**codA, Cytosine deaminase in Pseudomonas putida**

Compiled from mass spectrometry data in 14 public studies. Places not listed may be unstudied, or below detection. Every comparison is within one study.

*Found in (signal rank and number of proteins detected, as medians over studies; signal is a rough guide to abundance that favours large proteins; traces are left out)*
cultured cells: #900 of 2000 (14 studies, middle half 680 to 1100)

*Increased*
isoprenol vs no isoprenol — Pseudomonas putida KT2440 strain HGL0640 cultured in M9 glucose medium — 2-fold (n=3)
acetate vs glucose as carbon source — Pseudomonas putida KT2440 wild-type strain cultures — 1.7-fold (n=3)
1 g/L isoprenol vs no isoprenol — Pseudomonas putida KT2440 carrying an empty vector — quantified only in 1 g/L isoprenol (n=4)
CRISPRi PP_0813+PP_0814+PP_0815 vs control strain — Pseudomonas putida KT2440 CRISPRi strains engineered for isoprenol production — 1.7-fold (n=3)